**Neudesin (Nenf) in Mus musculus [Q9CQ45]**

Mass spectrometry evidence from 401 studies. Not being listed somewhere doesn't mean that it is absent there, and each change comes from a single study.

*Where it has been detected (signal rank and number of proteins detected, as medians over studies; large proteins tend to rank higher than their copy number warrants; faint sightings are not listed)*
* Renca cells — rank 280 of 920 (1 study)
* pancreatic epithelial cells — rank 900 of 5400 (1 study)
* pancreatic beta cells — rank 660 of 2700 (2 studies, 230 to 1100)
* skin fibroblasts — rank 980 of 5400 (1 study)
* MIN6 cells — rank 1000 of 5600 (2 studies)
* E0771 cells — rank 1000 of 6000 (1 study)
* mIMCD3 cells — rank 1000 of 5400 (1 study)
* pancreatic cancer cells — rank 1200 of 7100 (1 study)
* Neuro-2a cells — rank 1300 of 6900 (3 studies, 900 to 3600)
* lung fibroblasts — rank 1300 of 7100 (1 study)
* KP-1 cells — rank 920 of 3600 (1 study)
* pancreatic islets — rank 1200 of 5700 (6 studies, 740 to 3300)
* spinal cord stem cell cultures — rank 1400 of 7700 (1 study)
* renal proximal tubule cells — rank 720 of 2000 (1 study)
* seminal vesicle — rank 380 of 560 (1 study)
* splenic red pulp macrophages — rank 1400 of 6400 (1 study)
* mast cells — rank 1400 of 6600 (1 study)
* cerebrospinal fluid — rank 750 of 1900 (3 studies, 600 to 780)
* hepatoma cells — rank 1600 of 8600 (1 study)
* ovary — rank 1400 of 6900 (2 studies, 1000 to 1800)
* gonadal adipose tissue — rank 1400 of 6400 (1 study)
* 3T3-L1 adipocytes — rank 980 of 3000 (1 study)
* macrophages — rank 1400 of 5500 (2 studies, 770 to 2000)
* fibroblasts — rank 1700 of 7900 (1 study)
* blood plasma — rank 940 of 2400 (1 study)
* C2C12 myotubes — rank 1200 of 3800 (3 studies, 970 to 1300)
* rectus femoris muscle — rank 1000 of 2700 (1 study)
* gonadal white adipocytes — rank 1700 of 7600 (1 study)
* muscle-tendon junction — rank 1100 of 3400 (1 study)
* cardiac outflow tract — rank 1600 of 6200 (1 study)
* skeletal muscle — rank 1200 of 3500 (14 studies, middle half 770 to 1600)
* Hepa 1-6 cells — rank 1600 of 6100 (2 studies, 1300 to 1800)
* peritoneal macrophages — rank 1700 of 6800 (1 study)
* RAW264.7 cells — rank 1300 of 4000 (2 studies, 420 to 2200)
* calvarial osteoblasts — rank 1500 of 4800 (1 study)
* cortex — rank 1700 of 6700 (1 study)
* granulosa cells — rank 1200 of 3200 (1 study)
* tibialis anterior muscle — rank 960 of 2000 (1 study)
* intestine — rank 1900 of 7800 (2 studies, 480 to 3400)
* pericytes — rank 1500 of 5000 (1 study)
* mixed forebrain culture — rank 1300 of 3300 (1 study)
* astrocytes — rank 1800 of 6800 (2 studies, 1300 to 2400)
* cochlea — rank 870 of 1500 (1 study)
* testis — rank 1600 of 5100 (8 studies, middle half 1200 to 2100)
* KPK cells — rank 1400 of 3700 (1 study)
* sciatic nerve — rank 2000 of 6700 (4 studies, 730 to 2500)
* C2C12 myoblasts — rank 990 of 1700 (1 study)
* tendon — rank 1500 of 3600 (1 study)
* cerebral cortex — rank 2000 of 6800 (7 studies, 1500 to 4000)
* NSC-34 cells — rank 2000 of 6300 (1 study)
* aorta — rank 1700 of 4400 (3 studies, 1600 to 2600)
* heart — rank 1700 of 4500 (20 studies, middle half 1300 to 2100)
* NIH-3T3 cells — rank 1800 of 4900 (7 studies, 1500 to 2500)
* paw skin — rank 2200 of 6900 (2 studies, 1900 to 2500)
* colon epithelium (Mus musculus with Citrobacter rodentium) — rank 2100 of 6300 (1 study)
* kidney glomerulus — rank 2500 of 8800 (1 study)
* muscle — rank 1600 of 3500 (1 study)
* cardiomyocytes — rank 2000 of 5800 (2 studies, 2000 to 2100)
* quadriceps muscle — rank 1700 of 4000 (3 studies, 860 to 1800)
* femur — rank 2100 of 6200 (1 study)
* colon — rank 2500 of 8200 (4 studies, 1700 to 3700)
* large intestine — rank 2300 of 7300 (1 study)
* NCU10K cells — rank 1700 of 3600 (1 study)
* embryonic fibroblasts — rank 2000 of 5000 (23 studies, middle half 1700 to 2300)
* epididymal white adipose tissue — rank 2100 of 5500 (4 studies, 1700 to 2700)
* alveolar type 2 cells — rank 1700 of 3700 (1 study)
* small cell lung cancer cells — rank 2100 of 5700 (1 study)
* kidney medullary cells — rank 1800 of 4200 (1 study)
* forepaw — rank 1700 of 3500 (1 study)
* calvaria — rank 1900 of 4600 (1 study)
* gastrocnemius muscle — rank 1800 of 3800 (4 studies, 1600 to 1800)
* neuroblastoma tumor — rank 2600 of 8200 (2 studies, 1800 to 3400)
* Purkinje cells — rank 1500 of 2600 (1 study)
* heart left ventricle — rank 1800 of 3500 (2 studies, 1600 to 2000)
* cortical neurons — rank 2300 of 5800 (6 studies, 1500 to 3800)
* microglia — rank 2200 of 5600 (8 studies, middle half 1600 to 2900)
* Hoxb8-derived macrophages — rank 2200 of 5100 (2 studies, 1800 to 2600)
* left atrium — rank 2300 of 5500 (1 study)
* cortical neurons (Mus musculus with West Nile virus) — rank 2100 of 4800 (1 study)
* B16 cells — rank 2300 of 5600 (1 study)
* cortical cultures — rank 2000 of 4200 (1 study)
* stomach — rank 2700 of 7700 (3 studies, 2000 to 4200)
* spleen — rank 2800 of 8100 (5 studies, 1900 to 5500)
* kidney — rank 2600 of 6700 (11 studies, middle half 2200 to 3400)
* bEnd.3 cells — rank 2300 of 5300 (2 studies, 2100 to 2500)
* right ventricle — rank 2200 of 4900 (3 studies, 2100 to 2300)
* left ventricle — rank 2200 of 4800 (5 studies, 1700 to 2400)
* subcutaneous white adipose tissue — rank 2500 of 6100 (3 studies, 1400 to 2500)
* brain — rank 2500 of 5900 (26 studies, middle half 2100 to 2900)
* preCFU-E bone marrow progenitors — rank 2100 of 4400 (1 study)
* right atrium — rank 2400 of 5500 (1 study)
* kidney tubules — rank 2500 of 6100 (2 studies, 2100 to 2900)
* brain endothelial cells — rank 2400 of 5500 (3 studies, 1700 to 2800)
* GT1-7 cells — rank 2000 of 3700 (1 study)
* LLC cells — rank 2400 of 5500 (1 study)
* cortical cultures (Mus musculus with Human alphaherpesvirus 1) — rank 2100 of 4100 (1 study)
* retina — rank 2200 of 4600 (4 studies, 1400 to 2900)
* back skin — rank 2000 of 3600 (1 study)
* glomerulus — rank 2600 of 6300 (3 studies, 1900 to 3900)
* primary myoblasts — rank 2400 of 5000 (2 studies, 2100 to 2600)
* T cells — rank 2900 of 7400 (1 study)
* forearm bone — rank 2700 of 6400 (1 study)
* pelvis — rank 2600 of 6100 (1 study)
* lens — rank 1900 of 3100 (2 studies, 1700 to 2100)
* diaphragm — rank 2600 of 6100 (1 study)
* muscle stem cells — rank 2600 of 5900 (2 studies, 1700 to 3500)
* AML12 cells — rank 2200 of 4100 (3 studies, 1900 to 3100)
* sperm — rank 2300 of 4600 (2 studies, 2200 to 2500)
* jejunum — rank 2900 of 6700 (2 studies, 2500 to 3200)
* hepatocytes — rank 2800 of 6600 (3 studies, 1300 to 5000)
* hippocampus — rank 2600 of 5300 (17 studies, middle half 1900 to 3300)
* bone marrow-derived macrophages — rank 2800 of 6200 (7 studies, 1000 to 4200)
* neural stem cells — rank 2300 of 4000 (1 study)
* lung tumor — rank 2700 of 5500 (1 study)
* BV-2 cells — rank 2900 of 6200 (3 studies, 2100 to 3600)
* hypothalamus — rank 2900 of 6200 (6 studies, 2200 to 3500)
* brown adipose tissue — rank 2700 of 5300 (4 studies, 2500 to 3300)
* dorsal root ganglion — rank 3300 of 7900 (3 studies, 1900 to 5100)
* peritoneal mast cells — rank 2600 of 4700 (1 study)
* lung adenocarcinoma cells — rank 2800 of 5500 (1 study)
* colon epithelial cells — rank 2900 of 5800 (4 studies, 2300 to 4200)
* soleus muscle — rank 2600 of 4800 (5 studies, 750 to 3300)
* Pfa1 cells — rank 2400 of 4100 (1 study)
* inhibitory forebrain neurons — rank 2400 of 3800 (1 study)
* neocortex — rank 2800 of 5100 (1 study)
* peritoneal exudate cells — rank 2700 of 4700 (1 study)
* hematopoietic progenitor cells — rank 3200 of 6600 (1 study)
* intestinal crypts — rank 2500 of 4100 (1 study)
* thalamus — rank 3700 of 8800 (1 study)
* hippocampal CA pyramidal cell layer — rank 2400 of 3800 (1 study)
* Th2 cells — rank 3400 of 7200 (1 study)
* LM3 cells — rank 3000 of 5800 (1 study)
* cerebellum — rank 3100 of 6300 (4 studies, 1600 to 4500)
* Paneth cells (Mus musculus with Salmonella enterica) — rank 2700 of 4600 (1 study)
* Y1 cells — rank 2300 of 3400 (1 study)
* osteoclasts — rank 2400 of 3400 (1 study)
* MutuDC cells — rank 3200 of 6400 (1 study)
* midbrain — rank 2900 of 5100 (1 study)
* lung — rank 3300 of 6600 (11 studies, middle half 2800 to 3800)
* striatum — rank 3100 of 5700 (5 studies, 2800 to 5500)
* Ba/F3 cells — rank 2900 of 4900 (1 study)
* podocytes — rank 3500 of 7400 (1 study)
* ML-1 cells — rank 3400 of 7000 (1 study)
* sublingual gland — rank 2600 of 3900 (1 study)
* intestinal epithelial cells — rank 3500 of 7300 (1 study)
* liver — rank 3400 of 6400 (23 studies, middle half 2700 to 4200)
* Paneth cells — rank 2800 of 4600 (1 study)
* neural retina — rank 3400 of 6200 (2 studies, 3300 to 3400)
* cortico-hippocampal neurons — rank 2600 of 3800 (1 study)
* circle of Willis — rank 2700 of 4000 (1 study)
* glomeruli — rank 4300 of 9700 (1 study)
* hippocampal neurons — rank 3800 of 7300 (2 studies, 3400 to 4100)
* BMA3.1A7 cells — rank 3300 of 5500 (1 study)
* cortical astrocytes — rank 3600 of 6500 (1 study)
* CD8+ T cells — rank 3900 of 7400 (4 studies, 2200 to 4300)
* pancreatic cancer organoids — rank 3200 of 5100 (1 study)
* pluripotent stem cells — rank 3800 of 7000 (1 study)
* N9 microglia — rank 3600 of 6300 (1 study)
* anterior presomitic mesoderm — rank 4000 of 7500 (1 study)
* somites — rank 4000 of 7500 (1 study)
* retinal progenitor cells — rank 3200 of 4700 (1 study)
* adipose tissue — rank 3800 of 6500 (1 study)
* frontal cortex — rank 3500 of 5400 (2 studies, 2700 to 4300)
* Hoxb8 progenitor cells — rank 3300 of 4800 (1 study)
* posterior presomitic mesoderm — rank 4100 of 7400 (1 study)
* forebrain — rank 4200 of 7600 (1 study)
* cytotoxic T cells — rank 4000 of 6800 (3 studies, 4000 to 4600)
* prefrontal cortex — rank 3800 of 6200 (3 studies, 3400 to 4100)
* small intestine — rank 3800 of 6000 (2 studies, 3600 to 4000)
* B16-F10 cells — rank 4200 of 7400 (1 study)
* round spermatids — rank 3600 of 5200 (1 study)
* thymus — rank 4400 of 8000 (1 study)
* hippocampal graft (Homo sapiens with Mus musculus) — rank 4400 of 7600 (1 study)
* embryonic stem cells — rank 4300 of 6800 (7 studies, 2300 to 5000)
* MH22a cells — rank 4300 of 6300 (1 study)
* IMG microglial cells — rank 4900 of 8100 (1 study)
* liver sinusoidal endothelial cells — rank 4500 of 6500 (1 study)
* embryo head — rank 4800 of 7400 (1 study)
* B cells — rank 4900 of 7500 (1 study)
* blood progenitor cells — rank 5100 of 8300 (1 study)
* CD4+ T cells — rank 4800 of 7100 (3 studies, 2400 to 4900)
* lymph node T cells — rank 4800 of 7000 (1 study)
* thoracic aorta — rank 5400 of 7900 (1 study)

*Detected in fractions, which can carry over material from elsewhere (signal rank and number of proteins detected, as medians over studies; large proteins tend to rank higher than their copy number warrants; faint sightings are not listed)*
* 8661 pancreatic cancer cells, culture medium — rank 310 of 2600 (1 study)
* 9091 pancreatic cancer cells, culture medium — rank 480 of 2700 (1 study)
* hepatic stellate cells, cytosol — rank 550 of 3100 (1 study)
* mesothelial cells, membranes — rank 830 of 6000 (1 study)
* dental epithelium, nucleus — rank 550 of 2000 (1 study)
* hepatic stellate cells, membranes — rank 860 of 3900 (1 study)
* cancer-associated fibroblasts, culture medium — rank 820 of 3400 (1 study)
* mesothelial cells, cytosol — rank 910 of 4200 (1 study)
* small intestinal epithelial cells, membranes — rank 1200 of 6400 (1 study)
* small intestinal epithelial cells, cytosol — rank 1100 of 4900 (1 study)
* brain, synaptoneurosomes — rank 1200 of 4300 (1 study)
* gonadal white adipocytes, culture medium — rank 1900 of 6900 (1 study)

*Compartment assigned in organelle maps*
* endoplasmic reticulum — cortical neurons, primary neurons
* endoplasmic reticulum and golgi apparatus — E14TG2a cells

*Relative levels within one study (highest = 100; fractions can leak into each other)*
* BV-2 cells 100, microglia 46, cultured microglia 23
* skeletal muscle 100, heart 34, gonadal adipose tissue 30, subcutaneous white adipose tissue 30, down to spleen 6
* sciatic nerve 100, paw skin 85, dorsal root ganglion 59, dorsal spinal cord 32
* fractions of 4T1 cells: motile vesicles 100, blebbisomes 18, 2800 g pellet 8, large extracellular vesicles 4, down to small extracellular vesicles 1

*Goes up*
* low-quality vs standard-quality feeder layer, medium at 6 h [conditioned medium of lethally irradiated mouse 3T3-J2 fibroblast feeder cells]: 2.1x (n=3)
* low-quality vs standard-quality feeder layer, medium at 16 h [conditioned medium of lethally irradiated mouse 3T3-J2 fibroblast feeder cells]: 2.4x (n=3)
* activated vs naive [primary B cells from mouse lymph nodes]: 5.6x (n=3)
* anti-CD40 + IL-4 (40 h) vs naive [B cells purified from lymph nodes of adult C57BL/6 mice]: 3x (n=3)
* anti-IgM (40 h) vs naive [B cells purified from lymph nodes of adult C57BL/6 mice]: 3.3x (n=3)
* anti-IgM + anti-CD40 (40 h) vs naive [B cells purified from lymph nodes of adult C57BL/6 mice]: 3.2x (n=3)
* anti-IgM + anti-CD40 + IL-4 (40 h) vs naive [B cells purified from lymph nodes of adult C57BL/6 mice]: 4.9x (n=3)
* anti-IgM + IL-4 (40 h) vs naive [B cells purified from lymph nodes of adult C57BL/6 mice]: 4.7x (n=3)
* insulin (10 nM, 6 h) vs untreated [conditioned serum-free medium of differentiated C2C12 myotubes]: 1.6x (n=5)
* neonatal vs normal-hearing adult [cochleae of male BALB/c mice vs cochleae of adult male BALB/c mice]: quantified only in Neonate (n=3)
* CRM12 C. rodentium-attached cells (6 dpi) vs uninfected [EpCAM+ colonic epithelial cells sorted from distal colon of C57BL/6 mice]: 1.5x (n=3)
* Ctu1 knockout vs control, both with 50 nM rapamycin [mouse EPP2 pancreatic cancer cells with doxycycline-induced Cas9]: 1.8x (n=5)
* Elp3 knockout vs control, both with 50 nM rapamycin [mouse EPP2 pancreatic cancer cells with doxycycline-induced Cas9]: 1.9x (n=5)
* 50 nM rapamycin (40 h) vs DMSO in Ctu1 knockout cells [mouse EPP2 pancreatic cancer cells with doxycycline-induced Cas9]: 1.9x (n=5)
* 50 nM rapamycin (40 h) vs DMSO in Elp3 knockout cells [mouse EPP2 pancreatic cancer cells with doxycycline-induced Cas9]: 2.1x (n=5)
* 120 h vs 0 h [mouse embryonic stem cell-derived gastruloids]: 1.5x (n=3)
* heterozygous Chchd10 mutant knock-in vs wild type [heart tissue of mice]: 1.4x (n=4)
* AAV wild-type Rbm20 vs PBS, in wild-type mice [hearts of mice]: 1.5x (n=4)
* transfected Kdo2-lipid A (1 ng/mL, 24 h) vs untreated [immortalized bone-marrow-derived macrophages from mice]: 2.8x (n=3)
* Pam3CSK4 priming then transfected Kdo2-lipid A vs untreated [immortalized bone-marrow-derived macrophages from mice]: 2.3x (n=3)
* Pam3CSK4 priming then transfected lipid IVa vs untreated [immortalized bone-marrow-derived macrophages from mice]: 2x (n=3)
* high-fat diet-induced obesity vs chow-fed control [inguinal white adipose tissue of adult male C57BL/6J mice]: 3.3x (n=5)
* Slc33a1 knockout with empty vector vs Slc33a1 cDNA add-back [Slc33a1 knockout KPK mouse lung cancer cells]: 1.4x (n=3)
* DEN-induced tumor vs saline-treated liver [mitochondria isolated from liver of adult C3H/HeJ mice]: 2.7x (n=8)
* DEN-induced tumor vs nontumor tissue of DEN-treated mice [mitochondria isolated from liver of adult C3H/HeJ mice]: 2.6x (n=9)
* hepatocyte-specific HyD-LIR-Venus expression (Alb-Cre) vs HyD-LIR flox/flox control without Cre [livers of 5-week-old HyD-LIR flox/flox mice]: 5.1x
* CDAHFD vs regular chow [liver of mice]: 1.5x (n=6)
* CCl4 vs olive oil control [liver of male C57BL/6 mice]: 1.7x (n=3)
* hepatocyte Tsc1 knockout with RagA GTP vs wild type [livers of adult female mice after 24 h fasting]: 2.4x (n=4)
* hepatocyte-specific Atg7 knockout vs control [cytoplasmic fraction of livers from 3-month-old C57BL/6 mice]: 9.4x
* 32 °C vs 37 °C, both in 350 mOsm/l medium [quiescent primary lung fibroblasts from mice, grown to confluence in culture]: 1.6x (n=2)
* IL-4 and IL-33 vs untreated [cultured primary mouse mast cells]: 1.7x (n=4)
* IgE, IL-4 and IL-33 vs untreated [cultured primary mouse mast cells]: 1.8x (n=4)
* APP NL-G-F knock-in vs wild type, 12 months old [CD11b-positive microglia isolated from cerebrum of mice]: 1.8x (n=3)
* E15.5 vs E14 [neocortex lysate of CD-1 mice]: 2.1x (n=3)
* smooth muscle-specific LRP1 knockout vs wild type [superior mesenteric artery of 14-week-old mice]: quantified only in LRP1 knockout (n=4)

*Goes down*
* trametinib plus nintedanib (3 days) vs untreated [secreted proteins in concentrated culture supernatant of mouse 9091 pancreatic cancer cells]: 2.6x (n=3)
* 4 weeks vs 1 week of age [brain of C57BL/6J mice]: 2.4x (n=9)
* FOXK1 overexpression vs empty vector, both activated with CD3/CD28 for 24 h [primary CD4+ T cells from mice transduced with a Foxk1 vector vs primary CD4+ T cells from mice transduced with an empty vector]: 1.6x (n=4)
* FOXK1 overexpression vs empty vector, both activated with CD3/CD28 for 48 h [primary CD4+ T cells from mice transduced with a Foxk1 vector vs primary CD4+ T cells from mice transduced with an empty vector]: 2.1x (n=4)
* catalytic-mutant LSD1 (A540E/K662A) rescue vs Lsd1 knockout [mouse CCE embryonic stem cells]: 1.4x (n=4)
* 4 weeks vs 1 week of age [kidney of C57BL/6J mice]: 2.5x (n=10)
* postnatal day 30 vs postnatal day 1, wild type [whole lenses of postnatal day 30 C57BL/6J mice vs whole lenses of postnatal day 1 C57BL/6J mice]: 1.6x (n=3)
* NPLC0393 vs no NPLC0393, both with CCl4 [liver of male C57BL/6 mice]: 1.5x (n=3)
* 4 weeks vs 1 week of age [liver of C57BL/6J mice]: 2.7x (n=10)
* 450 mOsm/l medium vs 350 mOsm/l control, both at 37 °C [quiescent primary lung fibroblasts from mice, grown to confluence in culture]: 1.7x (n=2)
* low arginine vs normal arginine medium, both with DMSO [mouse MBEC4 brain microvascular endothelial cells]: 1.5x (n=3)
* Ndufs4 knockout vs non-targeting control [allograft tumors of mouse melanoma cells grown in C57BL/6 mice]: 1.7x (n=4)
* cerulein-induced acute pancreatitis vs sham [pancreas of mice]: 1.6x (n=6)
* 24 h 2D culture of primary hepatocytes vs whole liver [primary hepatocytes isolated from liver of adult male C57BL/6NTac mice and 2D-cultured vs liver of adult male C57BL/6NTac mice]: 1.8x (n=8)
* Pkp2 conditional knockout vs control [right ventricle of mice]: 1.4x (n=5)
* 4 weeks vs 1 week of age [spleen of C57BL/6J mice]: 1.8x (n=10)
* 8 weeks vs 4 weeks of age [spleen of C57BL/6J mice]: 1.5x (n=10)
* HDAC1 knockout vs wild type, under classical Th2 polarisation [in vitro polarised CD4+ T cells from spleen and lymph nodes of mice]: 1.5x (n=4)

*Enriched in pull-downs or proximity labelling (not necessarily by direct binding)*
* biotin added vs no biotin, after yeast cell uptake [streptavidin pull-downs from mouse MuTuDC dendritic cells expressing TurboID-IRAP]: quantified only in with biotin (n=4)

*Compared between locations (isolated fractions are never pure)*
* MoVes vs small EVs [extracellular vesicles from mouse 4T1 breast cancer cells]: 150x higher (n=3)
* MoVes vs large EVs [extracellular vesicles from mouse 4T1 breast cancer cells]: 23x higher (n=3)
* brain capillary fraction vs whole brain lysate [Mus musculus]: 2.3x lower (n=4)
* isolated brain endothelial cells vs full brain tissue [Mus musculus]: 3.4x higher (n=4)
* dorsal spinal cord vs dorsal root ganglia [Mus musculus]: 1.9x lower (n=6)
* preCFU-E vs preMegE, both wild type [Mus musculus]: 3.5x higher (n=3)